## NCU00792 – Branched-chain-amino-acid aminotransferase in Neurospora crassa

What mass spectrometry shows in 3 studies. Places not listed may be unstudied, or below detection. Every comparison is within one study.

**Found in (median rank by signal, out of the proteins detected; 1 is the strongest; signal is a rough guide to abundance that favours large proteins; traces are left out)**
mycelium  no. 260 of 3600 (1 study)
cultured cells  no. 460 of 3200 (2 studies, 360 to 560)
conidia  no. 560 of 3600 (1 study)